## Homo sapiens Alpha- and gamma-adaptin-binding protein p34 (AAGAB) (entries 1 to 206 of 413)

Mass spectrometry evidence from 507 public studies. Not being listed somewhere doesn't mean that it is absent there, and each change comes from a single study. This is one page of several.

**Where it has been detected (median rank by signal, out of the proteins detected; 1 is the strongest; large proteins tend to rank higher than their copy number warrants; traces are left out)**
SK-MEL-239 cells	#760 of 4700 (1 study)
Flp-In 293 cells	#1000 of 7700 (1 study)
JJN-3 cells	#1300 of 8400 (1 study)
HEK293 Flp-In cells	#1700 of 8400 (1 study)
A549 cells (Homo sapiens with Simian adenovirus Y25 with Severe acute respiratory syndrome coronavirus 2)	#1600 of 6400 (1 study)
HMy2.C1R cells	#1900 of 7700 (1 study)
cholangiocytes	#1800 of 7500 (1 study)
colon cancer cells	#1700 of 6100 (1 study)
A549-ACE2 cells (Homo sapiens with Severe acute respiratory syndrome-related coronavirus)	#1700 of 5700 (1 study)
QBI-293 cells	#2000 of 7000 (1 study)
U251 cells	#1900 of 6600 (2 studies, 1300 to 2600)
LS1034 cells	#2100 of 7900 (1 study)
T-REx-293 cells	#2000 of 7100 (2 studies, 1800 to 2200)
glioblastoma cells	#2300 of 8700 (2 studies, 1800 to 2700)
HAP1 cells	#2100 of 7000 (10 studies, middle half 1500 to 2300)
MelJuSo cells	#2000 of 6700 (1 study)
lymphoma cell lines	#2400 of 9100 (1 study)
T47D cells	#1900 of 5600 (5 studies, 1500 to 2700)
A549-ACE2 cells	#1900 of 5400 (2 studies, 1700 to 2100)
A549-ACE2 cells (Homo sapiens with Severe acute respiratory syndrome coronavirus 2)	#1900 of 5400 (2 studies, 1700 to 2100)
A549 cells (Homo sapiens with Influenza A virus)	#2200 of 7300 (2 studies, 2100 to 2300)
MNT-1 cells	#2000 of 5800 (2 studies, 1600 to 2500)
T2 cells	#1800 of 4700 (1 study)
EBC-1 cells	#1900 of 5000 (2 studies, 1800 to 2000)
BT-20 cells	#2100 of 6000 (2 studies, 1700 to 2500)
SNU-C5 cells (Homo sapiens with Escherichia coli)	#2600 of 9100 (1 study)
SUP-T1 cells	#1500 of 3100 (1 study)
UM-UC-3 cells	#2000 of 5200 (1 study)
iPSC-derived cardiomyocyte differentiation culture	#1800 of 4400 (1 study)
SNU-C5 cells	#2500 of 8000 (1 study)
neural progenitor cells	#2400 of 7500 (2 studies, 2000 to 2900)
iPSC-derived midbrain progenitor cells	#2300 of 6700 (1 study)
soleus muscle	#2200 of 5800 (1 study)
PEER cells	#1700 of 3400 (1 study)
B-ALL cells	#1200 of 1800 (1 study)
U1 cells (Homo sapiens with Human immunodeficiency virus 1)	#2300 of 6400 (1 study)
VCaP cells	#2300 of 6300 (2 studies, 1800 to 2800)
hESC-derived organoids	#2400 of 7200 (1 study)
colorectal cancer organoids	#2300 of 6400 (1 study)
OCI-Ly1 cells	#2600 of 7900 (1 study)
ALL-SIL cells	#1700 of 3300 (1 study)
143B cells	#2000 of 4500 (1 study)
iPSC-derived midbrain dopaminergic neurons	#2400 of 6800 (2 studies, 2100 to 2800)
KARPAS-45 cells	#1700 of 3400 (1 study)
NCI-H1568 cells	#2500 of 7200 (1 study)
HSB-2 cells	#1700 of 3300 (1 study)
kidney organoids	#1800 of 3400 (1 study)
MOLT-16 cells	#1800 of 3400 (1 study)
SW480 cells	#2700 of 7400 (6 studies, 1700 to 4100)
Flp-In T-REx 293 cells	#2800 of 8300 (1 study)
HEK293T cells	#2400 of 6000 (30 studies, middle half 2000 to 3400)
MAST109 cells	#2900 of 8700 (1 study)
DLD-1 cells	#2800 of 7800 (4 studies, 1600 to 3700)
P12-ICHIKAWA cells	#1800 of 3300 (1 study)
Mast97 cells	#3000 of 8700 (1 study)
diffuse intrinsic pontine glioma cells	#2000 of 4100 (1 study)
U2OS cells	#2400 of 5400 (17 studies, middle half 1600 to 2600)
A549 cells (Homo sapiens with Severe acute respiratory syndrome coronavirus 2)	#2300 of 5200 (2 studies, 1800 to 2800)
CD8+ T cells	#1700 of 2900 (1 study)
DAOY cells	#2500 of 5900 (2 studies, 2200 to 2800)
CCRF-CEM cells	#1900 of 3600 (1 study)
SW620 cells	#2700 of 6800 (3 studies, 2100 to 4000)
RPMI-8226 cells	#2500 of 6200 (2 studies, 2300 to 2800)
A2780 cells	#2800 of 7600 (2 studies, 1900 to 3800)
NCI-H660 cells	#3200 of 9500 (1 study)
A549 cells	#2600 of 6500 (21 studies, middle half 2100 to 3200)
KM12C cells	#2700 of 6800 (1 study)
HEK293 cells	#2700 of 7000 (33 studies, middle half 2300 to 3500)
K562 cells	#2600 of 6200 (19 studies, middle half 2200 to 3100)
MCF-7 cells	#2600 of 6400 (21 studies, middle half 2300 to 2900)
SCaBER cells	#2400 of 5400 (1 study)
OV81.2 cells	#2800 of 7200 (1 study)
U937 cells	#2400 of 5400 (6 studies, 1600 to 2900)
HCT-15 cells	#2500 of 5900 (2 studies, 2200 to 2900)
iPSC-derived neurons	#2800 of 6900 (5 studies, 2400 to 4300)
A549-hACE2 cells (Homo sapiens with Severe acute respiratory syndrome coronavirus 2)	#2700 of 6700 (1 study)
ML-2 cells	#2600 of 5800 (1 study)
LOUCY cells	#2000 of 3600 (1 study)
A549-hACE2 cells	#2800 of 6700 (1 study)
epithelial cells	#1800 of 2900 (1 study)
A-498 cells	#2900 of 7400 (1 study)
HPB-ALL cells	#2000 of 3200 (1 study)
stem cell-derived islets	#2400 of 4700 (1 study)
NCI-H929 cells	#3200 of 8500 (1 study)
Panc-1 cells	#2900 of 6600 (5 studies, 2600 to 3500)
BeWo b30 cells	#2200 of 4000 (1 study)
KG-1 cells	#2800 of 6000 (1 study)
NCI-H2030 cells	#2700 of 5600 (2 studies, 2300 to 3000)
cerebral organoids	#2500 of 5100 (2 studies, 2100 to 3000)
KM12 cells	#2900 of 6700 (1 study)
Ewing sarcoma cells	#3100 of 7300 (1 study)
MO3.13 cells	#2000 of 3100 (1 study)
pancreatic stellate cells	#2300 of 4200 (1 study)
Jurkat cells	#2900 of 6700 (12 studies, middle half 2400 to 3800)
mammary epithelial and breast cancer cell lines	#2400 of 4300 (1 study)
Panc 10.05 cells	#2700 of 5500 (1 study)
EGI-1 cells	#2700 of 5800 (1 study)
melanoma cells	#3100 of 7400 (1 study)
endothelial colony forming cells	#3300 of 8300 (1 study)
SK-N-BE(2)-C cells	#2500 of 4700 (1 study)
Caki-1 cells	#2100 of 3400 (1 study)
intestinal epithelial cell monolayers	#2700 of 5500 (1 study)
MCF7 and T47D cells	#3100 of 7400 (1 study)
glioblastoma stem cells	#2100 of 3400 (1 study)
brain organoids (Homo sapiens with Oropouche virus)	#2600 of 5200 (1 study)
OVCAR-8 cells	#2900 of 6300 (2 studies, 2700 to 3100)
Huh7 xenograft tumor (Homo sapiens with Mus musculus)	#2400 of 4400 (1 study)
HMC3 cells	#3300 of 8100 (2 studies, 2800 to 3800)
HL-60 cells	#2800 of 5700 (3 studies, 2600 to 3300)
U-87 MG cells	#3300 of 7900 (2 studies, 2500 to 4100)
HaCaT cells	#3400 of 8400 (3 studies, 3000 to 5200)
skin organoid epidermis	#3100 of 7100 (1 study)
PSN1 cells	#3500 of 8900 (1 study)
SH-SY5Y cells	#3200 of 7500 (10 studies, middle half 2800 to 3600)
OECM-1 cells	#3000 of 6700 (1 study)
A549 cells (Homo sapiens with Influenza B virus)	#2700 of 5300 (1 study)
iPSC-derived macrophages	#3200 of 7200 (2 studies, 3200 to 3300)
MDA-MB-415 cells	#2400 of 4000 (1 study)
KG-1a cells	#2900 of 6000 (1 study)
BLM cells	#3300 of 7700 (1 study)
MOLT-4 cells	#2800 of 5600 (2 studies, 2200 to 3400)
WM239A cells	#3200 of 7200 (1 study)
Calu-3 cells (Homo sapiens with Severe acute respiratory syndrome coronavirus 2)	#3300 of 7400 (4 studies, 2300 to 4600)
H460 cells	#3100 of 6500 (1 study)
OPM-2 cells	#3500 of 8100 (1 study)
BE(2)-C cells	#3300 of 7400 (1 study)
AML blasts	#2900 of 5800 (2 studies, 2900 to 3000)
THP-1 cells	#3000 of 6100 (7 studies, 2300 to 3400)
LPS141 cells	#3200 of 6600 (1 study)
keratinocytes	#2600 of 4300 (1 study)
HCC1937 cells	#2500 of 4100 (1 study)
MCF10A cells	#3300 of 7300 (4 studies, 2500 to 4400)
AMO-1 cells	#2800 of 5300 (1 study)
A431/CCKBR cells	#2300 of 3500 (1 study)
Hep3B2.1-7 cells	#3200 of 6600 (1 study)
SK-MEL-147 cells	#3500 of 8000 (1 study)
jejunal enteroids	#3200 of 6700 (1 study)
umbilical vein endothelial cells	#3100 of 6200 (2 studies, 2800 to 3500)
KM12SM cells	#3300 of 6700 (1 study)
dental pulp stem cells	#2600 of 4400 (1 study)
LS174T cells	#2400 of 3500 (1 study)
iPSC-derived myoblasts	#3000 of 5700 (1 study)
PL-21 cells	#3000 of 5700 (1 study)
cultured breast cell line	#3300 of 6900 (1 study)
induced pluripotent stem cells	#3600 of 7900 (8 studies, middle half 3100 to 4700)
THP-1 macrophages	#2800 of 4800 (3 studies, 1800 to 3100)
HCT116 cells	#3200 of 6300 (18 studies, middle half 2800 to 3800)
bronchial epithelial cells	#3000 of 5500 (1 study)
H4 cells	#2900 of 5100 (1 study)
trophoblast stem cells	#2900 of 5200 (2 studies, 2300 to 3500)
AGS cells	#3200 of 6400 (2 studies, 2900 to 3500)
pericytes (Homo sapiens with Severe acute respiratory syndrome coronavirus 2)	#3300 of 6500 (1 study)
1BR3-hTERT cells	#3500 of 7400 (1 study)
pericytes (Homo sapiens with Human immunodeficiency virus 1 with Severe acute respiratory syndrome coronavirus 2)	#3300 of 6500 (1 study)
A375 cells	#3200 of 6100 (9 studies, middle half 3000 to 3900)
EA.hy926 cells	#3600 of 7900 (2 studies, 3300 to 4000)
NCI-H1975 cells	#3600 of 7900 (1 study)
organotypic epidermis	#3400 of 6700 (1 study)
MEL202 R625G-DEG cells	#3700 of 7900 (1 study)
cancer cell lines	#3400 of 6900 (2 studies, 2800 to 4100)
HT-29 cells	#3600 of 7500 (5 studies, 2200 to 5300)
NT2-D1 cells	#2900 of 4800 (1 study)
SKM-1 cells	#3200 of 6000 (1 study)
hTERT RPE-1 cells	#3700 of 7800 (2 studies, 2400 to 5000)
PLB-985 cells	#3200 of 5900 (1 study)
NB4 cells	#3300 of 6000 (1 study)
cultured adipocytes	#3300 of 6000 (1 study)
DU145 cells	#3300 of 6200 (2 studies, 2900 to 3700)
A549 cells (Homo sapiens with Human adenovirus C serotype 5)	#3200 of 5600 (1 study)
retinal pigment epithelium	#3600 of 7100 (1 study)
A1847 cells	#2800 of 4400 (1 study)
22Rv1 cells	#3300 of 6000 (3 studies, 2200 to 4700)
SEM cells	#3800 of 8100 (1 study)
cancer-associated fibroblasts	#3400 of 6400 (1 study)
A431 cells	#3800 of 8000 (2 studies, 2400 to 5200)
MRC-5 cells (Homo sapiens with Simian adenovirus Y25 with Severe acute respiratory syndrome coronavirus 2)	#3300 of 5900 (1 study)
TEX cells	#3500 of 6800 (1 study)
GAMG cells	#3600 of 7000 (2 studies, 3300 to 3900)
A673 cells	#3400 of 6300 (1 study)
IMR-90 cells	#3700 of 7500 (1 study)
SD-1 cells	#3300 of 5700 (1 study)
monocyte-derived mature dendritic cells	#2700 of 3900 (1 study)
PC-3 cells	#3800 of 7500 (5 studies, 2200 to 4800)
BJ-5ta cells	#3500 of 6400 (1 study)
monocyte-derived mature dendritic cells (Homo sapiens with Human alphaherpesvirus 1)	#2700 of 3900 (1 study)
HaCaT cells (Homo sapiens with Human alphaherpesvirus 1)	#3300 of 5800 (1 study)
OCI-AML3 cells	#3100 of 5100 (2 studies, 2700 to 3500)
brain endothelial cells	#4000 of 8500 (1 study)
HFFF2 cells	#3600 of 6700 (1 study)
SUM159PT cells	#3400 of 6000 (4 studies, 1700 to 4400)
BT-474 cells	#3400 of 6100 (3 studies, 2800 to 4700)
bronchial epithelial cells (Homo sapiens with Severe acute respiratory syndrome coronavirus 2)	#3200 of 5400 (1 study)
microglia	#3700 of 7200 (1 study)
prostate cancer cells	#4000 of 8400 (2 studies, 3200 to 4800)
BT-549 cells	#3700 of 7000 (1 study)
MM.1S cells	#3600 of 6800 (5 studies, 2200 to 3800)
iPSC-derived cardiomyocytes	#3600 of 6500 (3 studies, 2600 to 5600)
Calu-3 cells	#3800 of 7400 (2 studies, 2700 to 4900)
HT-1080 cells	#4000 of 8200 (3 studies, 3400 to 5100)
NCI-H292 cells	#3400 of 6000 (1 study)
iPSC-derived neuronal cells	#3900 of 7600 (1 study)
lung endothelial cells	#4100 of 8500 (1 study)
MM6 cells	#3400 of 5900 (1 study)
pluripotent stem cells	#3300 of 5600 (1 study)
foreskin fibroblasts	#3100 of 4800 (1 study)
KCNR cells	#4200 of 8700 (1 study)